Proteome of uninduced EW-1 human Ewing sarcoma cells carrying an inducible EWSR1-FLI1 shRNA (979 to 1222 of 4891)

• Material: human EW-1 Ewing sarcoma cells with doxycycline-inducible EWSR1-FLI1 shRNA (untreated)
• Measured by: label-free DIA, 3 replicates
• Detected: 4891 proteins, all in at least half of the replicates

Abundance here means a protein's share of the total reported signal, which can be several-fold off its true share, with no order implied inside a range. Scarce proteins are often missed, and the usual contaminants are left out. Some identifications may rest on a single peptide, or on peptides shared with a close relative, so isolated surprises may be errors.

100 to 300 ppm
• ABCB6 (ATP-binding cassette sub-family B member 6) [Q9NP58]
• ACADM (Medium-chain specific acyl-CoA dehydrogenase, mitochondrial) [P11310]
• ACO1 (Cytoplasmic aconitate hydratase) [P21399]
• ADK (Adenosine kinase) [P55263]
• ADSL (Adenylosuccinate lyase) [P30566]
• AKR1A1 (Aldo-keto reductase family 1 member A1) [P14550]
• ALDH16A1 (Aldehyde dehydrogenase family 16 member A1) [Q8IZ83]
• ALDH1L2 (Mitochondrial 10-formyltetrahydrofolate dehydrogenase) [Q3SY69]
• AMPD2 (AMP deaminase 2) [Q01433]
• ANKFY1 (Rabankyrin-5) [Q9P2R3]
• ANXA11 (Annexin A11) [P50995]
• AP1G1 (AP-1 complex subunit gamma-1) [O43747]
• AP3D1 (AP-3 complex subunit delta-1) [O14617]
• APOOL (MICOS complex subunit MIC27) [Q6UXV4]
• ARHGEF1 (Rho guanine nucleotide exchange factor 1) [Q92888]
• ASCC3 (Activating signal cointegrator 1 complex subunit 3) [Q8N3C0]
• ASPH (Aspartyl/asparaginyl beta-hydroxylase) [Q12797]
• ATP5MG (ATP synthase F(0) complex subunit g, mitochondrial) [O75964]
• ATP5PB (ATP synthase peripheral stalk subunit b, mitochondrial) [P24539]
• BCAP31 (B-cell receptor-associated protein 31) [P51572]
• BCAT1 (Branched-chain-amino-acid aminotransferase, cytosolic) [P54687]
• BLVRA (Biliverdin reductase A) [P53004]
• BLVRB (Flavin reductase (NADPH)) [P30043]
• BPNT1 (3'(2'),5'-bisphosphate nucleotidase 1) [O95861]
• BTF3L4 (Transcription factor BTF3 homolog 4) [Q96K17]
• CALU (Calumenin) [O43852]
• CAPN2 (Calpain-2 catalytic subunit) [P17655]
• CAPZA2 (F-actin-capping protein subunit alpha-2) [P47755]
• CARS1 (Cysteine--tRNA ligase, cytoplasmic) [P49589]
• CAT (Catalase) [P04040]
• CBX3 (Chromobox protein homolog 3) [Q13185]
• CCDC47 (PAT complex subunit CCDC47) [Q96A33]
• CDC42 (Cell division control protein 42 homolog) [P60953]
• CES4A (Carboxylesterase 4A) [Q5XG92]
• CIAO1 (Probable cytosolic iron-sulfur protein assembly protein CIAO1) [O76071]
• CIAPIN1 (Anamorsin) [Q6FI81]
• CLN5 (Bis(monoacylglycero)phosphate synthase CLN5) [O75503]
• CNN2 (Calponin-2) [Q99439]
• CNOT1 (CCR4-NOT transcription complex subunit 1) [A5YKK6]
• CNOT7 (CCR4-NOT transcription complex subunit 7) [Q9UIV1]
• COPS4 (COP9 signalosome complex subunit 4) [Q9BT78]
• COPS8 (COP9 signalosome complex subunit 8) [Q99627]
• CORO1B (Coronin-1B) [Q9BR76]
• CPSF1 (Cleavage and polyadenylation specificity factor subunit 1) [Q10570]
• CPSF6 (Cleavage and polyadenylation specificity factor subunit 6) [Q16630]
• CSRP1 (Cysteine and glycine-rich protein 1) [P21291]
• CTNNA1 (Catenin alpha-1) [P35221]
• CTSB (Cathepsin B) [P07858]
• CTTN (Src substrate cortactin) [Q14247]
• CYFIP1 (Cytoplasmic FMR1-interacting protein 1) [Q7L576]
• DAZAP1 (DAZ-associated protein 1) [Q96EP5]
• DCTN2 (Dynactin subunit 2) [Q13561]
• DEK (Protein DEK) [P35659]
• DHX30 (ATP-dependent RNA helicase DHX30) [Q7L2E3]
• DIS3 (Exosome complex exonuclease RRP44) [Q9Y2L1]
• DLD (Dihydrolipoyl dehydrogenase, mitochondrial) [P09622]
• DNAJC9 (DnaJ homolog subfamily C member 9) [Q8WXX5]
• DRG1 (Developmentally-regulated GTP-binding protein 1) [Q9Y295]
• DST (Dystonin) [Q03001]
• DUT (Deoxyuridine 5'-triphosphate nucleotidohydrolase, mitochondrial) [P33316]
• ECH1 (Delta(3,5)-Delta(2,4)-dienoyl-CoA isomerase, mitochondrial) [Q13011]
• EIF2B4 (Translation initiation factor eIF2B subunit delta) [Q9UI10]
• EIF2S3 (Eukaryotic translation initiation factor 2 subunit 3) [P41091]
• EIF4G3 (Eukaryotic translation initiation factor 4 gamma 3) [O43432]
• EIF5 (Eukaryotic translation initiation factor 5) [P55010]
• EML4 (Echinoderm microtubule-associated protein-like 4) [Q9HC35]
• ETFA (Electron transfer flavoprotein subunit alpha, mitochondrial) [P13804]
• ETFB (Electron transfer flavoprotein subunit beta) [P38117]
• FABP7 (Fatty acid-binding protein, brain) [O15540]
• FADS2 (Acyl-CoA 6-desaturase) [O95864]
• FAM98B (Protein FAM98B) [Q52LJ0]
• FERMT2 (Fermitin family homolog 2) [Q96AC1]
• GAA (Lysosomal alpha-glucosidase) [P10253]
• GAPVD1 (GTPase-activating protein and VPS9 domain-containing protein 1) [Q14C86]
• GATAD2B (Transcriptional repressor p66-beta) [Q8WXI9]
• GET3 (ATPase GET3) [O43681]
• GLUD1 (Glutamate dehydrogenase 1, mitochondrial) [P00367]
• GOLGB1 (Golgin subfamily B member 1) [Q14789]
• GPS1 (COP9 signalosome complex subunit 1) [Q13098]
• GRWD1 (Glutamate-rich WD repeat-containing protein 1) [Q9BQ67]
• GSS (Glutathione synthetase) [P48637]
• GSTM3 (Glutathione S-transferase Mu 3) [P21266]
• HACD3 (Very-long-chain (3R)-3-hydroxyacyl-CoA dehydratase 3) [Q9P035]
• HMGA1 (High mobility group protein HMG-I/HMG-Y) [P17096]
• HP1BP3 (Heterochromatin protein 1-binding protein 3) [Q5SSJ5]
• HSD17B12 (Very-long-chain 3-oxoacyl-CoA reductase) [Q53GQ0]
• HSPA2 (Heat shock-related 70 kDa protein 2) [P54652]
• HSPE1 (10 kDa heat shock protein, mitochondrial) [P61604]
• IDH3B (Isocitrate dehydrogenase [NAD] subunit beta, mitochondrial) [O43837]
• IDI1 (Isopentenyl-diphosphate Delta-isomerase 1) [Q13907]
• IGF2BP2 (Insulin-like growth factor 2 mRNA-binding protein 2) [Q9Y6M1]
• IGF2BP3 (Insulin-like growth factor 2 mRNA-binding protein 3) [O00425]
• IKBIP (Inhibitor of nuclear factor kappa-B kinase-interacting protein) [Q70UQ0]
• IPO9 (Importin-9) [Q96P70]
• IQGAP2 (Ras GTPase-activating-like protein IQGAP2) [Q13576]
• ITPR2 (Inositol 1,4,5-trisphosphate-gated calcium channel ITPR2) [Q14571]
• KALRN (Kalirin) [O60229]
• KANK2 (KN motif and ankyrin repeat domain-containing protein 2) [Q63ZY3]
• KATNAL2 (Katanin p60 ATPase-containing subunit A-like 2) [Q8IYT4]
• KIAA1217 (Sickle tail protein homolog) [Q5T5P2]
• KIF2A (Kinesin-like protein KIF2A) [O00139]
• KLC1 (Kinesin light chain 1) [Q07866]
• LAMA3 (Laminin subunit alpha-3) [Q16787]
• LANCL1 (Glutathione S-transferase LANCL1) [O43813]
• LBR (Delta(14)-sterol reductase LBR) [Q14739]
• LPCAT1 (Lysophosphatidylcholine acyltransferase 1) [Q8NF37]
• LUC7L3 (Luc7-like protein 3) [O95232]
• LYAR (Cell growth-regulating nucleolar protein) [Q9NX58]
• MAD2L1 (Mitotic spindle assembly checkpoint protein MAD2A) [Q13257]
• MAGED2 (Melanoma-associated antigen D2) [Q9UNF1]
• MAGI3 (Membrane-associated guanylate kinase, WW and PDZ domain-containing protein 3) [Q5TCQ9]
• MAP1A (Microtubule-associated protein 1A) [P78559]
• MAPK1 (Mitogen-activated protein kinase 1) [P28482]
• MAVS (Mitochondrial antiviral-signaling protein) [Q7Z434]
• MBD3 (Methyl-CpG-binding domain protein 3) [O95983]
• MCCC2 (Methylcrotonoyl-CoA carboxylase beta chain, mitochondrial) [Q9HCC0]
• MTA1 (Metastasis-associated protein MTA1) [Q13330]
• MTHFD1L (Monofunctional C1-tetrahydrofolate synthase, mitochondrial) [Q6UB35]
• MYG1 (MYG1 exonuclease) [Q9HB07]
• MZT1 (Mitotic-spindle organizing protein 1) [Q08AG7]
• NACA2 (Nascent polypeptide-associated complex subunit alpha-2) [Q9H009]
• NANS (N-acetylneuraminate-9-phosphate synthase) [Q9NR45]
• NAXE (NAD(P)H-hydrate epimerase) [Q8NCW5]
• NEDD4L (E3 ubiquitin-protein ligase NEDD4-like) [Q96PU5]
• NLE1 (Notchless protein homolog 1) [Q9NVX2]
• NME2 (Nucleoside diphosphate kinase B) [P22392]
• NT5C (5'(3')-deoxyribonucleotidase, cytosolic type) [Q8TCD5]
• NUCKS1 (Nuclear ubiquitous casein and cyclin-dependent kinase substrate 1) [Q9H1E3]
• NUP107 (Nuclear pore complex protein Nup107) [P57740]
• NUP153 (Nuclear pore complex protein Nup153) [P49790]
• NUP160 (Nuclear pore complex protein Nup160) [Q12769]
• NUP214 (Nuclear pore complex protein Nup214) [P35658]
• OBSL1 (Obscurin-like protein 1) [O75147]
• OGA (Protein O-GlcNAcase) [O60502]
• PABPC4 (Polyadenylate-binding protein 4) [Q13310]
• PAIP1 (Polyadenylate-binding protein-interacting protein 1) [Q9H074]
• PARD3 (Partitioning defective 3 homolog) [Q8TEW0]
• PCYT1A (Choline-phosphate cytidylyltransferase A) [P49585]
• PKP1 (Plakophilin-1) [Q13835]
• PLOD1 (Procollagen-lysine,2-oxoglutarate 5-dioxygenase 1) [Q02809]
• PLXND1 (Plexin-D1) [Q9Y4D7]
• PM20D2 (Xaa-Arg dipeptidase) [Q8IYS1]
• PMVK (Phosphomevalonate kinase) [Q15126]
• POLR1A (DNA-directed RNA polymerase I subunit RPA1) [O95602]
• POLR2A (DNA-directed RNA polymerase II subunit RPB1) [P24928]
• POR (NADPH--cytochrome P450 reductase) [P16435]
• PPM1B (Protein phosphatase 1B) [O75688]
• PPME1 (Protein phosphatase methylesterase 1) [Q9Y570]
• PPP1CB (Serine/threonine-protein phosphatase PP1-beta catalytic subunit) [P62140]
• PPP5C (Serine/threonine-protein phosphatase 5) [P53041]
• PRDX5 (Peroxiredoxin-5, mitochondrial) [P30044]
• PREP (Prolyl endopeptidase) [P48147]
• PRKAR1A (cAMP-dependent protein kinase type I-alpha regulatory subunit) [P10644]
• PRKCB (Protein kinase C beta type) [P05771]
• PRPF40A (Pre-mRNA-processing factor 40 homolog A) [O75400]
• PRPF6 (Pre-mRNA-processing factor 6) [O94906]
• PRRC2A (Protein PRRC2A) [P48634]
• PSMB7 (Proteasome subunit beta type-7) [Q99436]
• PSMD5 (26S proteasome non-ATPase regulatory subunit 5) [Q16401]
• PSMD7 (26S proteasome non-ATPase regulatory subunit 7) [P51665]
• PTK7 (Inactive tyrosine-protein kinase 7) [Q13308]
• PTPN1 (Tyrosine-protein phosphatase non-receptor type 1) [P18031]
• PUM3 (Pumilio homolog 3) [Q15397]
• RAB10 (Ras-related protein Rab-10) [P61026]
• RAB21 (Ras-related protein Rab-21) [Q9UL25]
• RAB2A (Ras-related protein Rab-2A) [P61019]
• RAB35 (Ras-related protein Rab-35) [Q15286]
• RABL6 (Rab-like protein 6) [Q3YEC7]
• RAD21 (Double-strand-break repair protein rad21 homolog) [O60216]
• RAD50 (DNA repair protein RAD50) [Q92878]
• RALY (RNA-binding protein Raly) [Q9UKM9]
• RCOR1 (REST corepressor 1) [Q9UKL0]
• RDH11 (Retinol dehydrogenase 11) [Q8TC12]
• RECQL (ATP-dependent DNA helicase Q1) [P46063]
• RFC2 (Replication factor C subunit 2) [P35250]
• RFC4 (Replication factor C subunit 4) [P35249]
• RNGTT (mRNA-capping enzyme) [O60942]
• RO60 (RNA-binding protein RO60) [P10155]
• RPL37A (Large ribosomal subunit protein eL43) [P61513]
• RPS12 (Small ribosomal subunit protein eS12) [P25398]
• RRM2 (Ribonucleoside-diphosphate reductase subunit M2) [P31350]
• RRP1 (Ribosomal RNA processing protein 1 homolog A) [P56182]
• RSU1 (Ras suppressor protein 1) [Q15404]
• SAMD9 (Sterile alpha motif domain-containing protein 9) [Q5K651]
• SAMM50 (Sorting and assembly machinery component 50 homolog) [Q9Y512]
• SARNP (SAP domain-containing ribonucleoprotein) [P82979]
• SCD (Stearoyl-CoA desaturase) [O00767]
• SDHB (Succinate dehydrogenase [ubiquinone] iron-sulfur subunit, mitochondrial) [P21912]
• SEC13 (Protein SEC13 homolog) [P55735]
• SEC23IP (SEC23-interacting protein) [Q9Y6Y8]
• SEC63 (Translocation protein SEC63 homolog) [Q9UGP8]
• SEPHS1 (Selenide, water dikinase 1) [P49903]
• SEPTIN11 (Septin-11) [Q9NVA2]
• SLC25A6 (ADP/ATP translocase 3) [P12236]
• SMAP (Small acidic protein) [O00193]
• SMARCA4 (SWI/SNF-related matrix-associated actin-dependent regulator of chromatin subfamily A member 4) [P51532]
• SMARCD1 (SWI/SNF-related matrix-associated actin-dependent regulator of chromatin subfamily D member 1) [Q96GM5]
• SNU13 (NHP2-like protein 1) [P55769]
• SNW1 (SNW domain-containing protein 1) [Q13573]
• SNX18 (Sorting nexin-18) [Q96RF0]
• SNX5 (Sorting nexin-5) [Q9Y5X3]
• SON (Protein SON) [P18583]
• SRCAP (Helicase SRCAP) [Q6ZRS2]
• SRPK1 (SRSF protein kinase 1) [Q96SB4]
• SRPRB (Signal recognition particle receptor subunit beta) [Q9Y5M8]
• STMN1 (Stathmin) [P16949]
• STT3A (Dolichyl-diphosphooligosaccharide--protein glycosyltransferase subunit STT3A) [P46977]
• SUCLA2 (Succinate--CoA ligase [ADP-forming] subunit beta, mitochondrial) [Q9P2R7]
• SUCLG1 (Succinate--CoA ligase [ADP/GDP-forming] subunit alpha, mitochondrial) [P53597]
• TCERG1 (Transcription elongation regulator 1) [O14776]
• TCF25 (Ribosome quality control complex subunit TCF25) [Q9BQ70]
• TENM4 (Teneurin-4) [Q6N022]
• TES (Testin) [Q9UGI8]
• THOC2 (THO complex subunit 2) [Q8NI27]
• TIMM50 (Mitochondrial import inner membrane translocase subunit TIM50) [Q3ZCQ8]
• TM9SF2 (Transmembrane 9 superfamily member 2) [Q99805]
• TMT1B (Thiol S-methyltransferase TMT1B) [Q6UX53]
• TMX1 (Thioredoxin-related transmembrane protein 1) [Q9H3N1]
• TPM4 (Tropomyosin alpha-4 chain) [P67936]
• TRIM25 (E3 ubiquitin/ISG15 ligase TRIM25) [Q14258]
• TRIP13 (Pachytene checkpoint protein 2 homolog) [Q15645]
• TUBAL3 (Tubulin alpha chain-like 3) [A6NHL2]
• TXLNA (Alpha-taxilin) [P40222]
• TXNDC5 (Thioredoxin domain-containing protein 5) [Q8NBS9]
• TYMS (Thymidylate synthase) [P04818]
• UBR1 (E3 ubiquitin-protein ligase UBR1) [Q8IWV7]
• UBXN1 (UBX domain-containing protein 1) [Q04323]
• UCHL5 (Ubiquitin carboxyl-terminal hydrolase isozyme L5) [Q9Y5K5]
• UFL1 (E3 UFM1-protein ligase 1) [O94874]
• UROD (Uroporphyrinogen decarboxylase) [P06132]
• USP10 (Ubiquitin carboxyl-terminal hydrolase 10) [Q14694]
• USP39 (Ubiquitin carboxyl-terminal hydrolase 39) [Q53GS9]
• UTP11 (Probable U3 small nucleolar RNA-associated protein 11) [Q9Y3A2]
• UTP20 (Small subunit processome component 20 homolog) [O75691]
• VAT1 (Synaptic vesicle membrane protein VAT-1 homolog) [Q99536]
• VBP1 (Prefoldin subunit 3) [P61758]
• VILL (Villin-like protein) [O15195]
• VPS26A (Vacuolar protein sorting-associated protein 26A) [O75436]
• VPS29 (Vacuolar protein sorting-associated protein 29) [Q9UBQ0]
• WASHC5 (WASH complex subunit 5) [Q12768]
• WDR12 (Ribosome biogenesis protein WDR12) [Q9GZL7]
• WDR77 (Methylosome protein WDR77) [Q9BQA1]
• ZNF638 (Zinc finger protein 638) [Q14966]
• ZYX (Zyxin) [Q15942]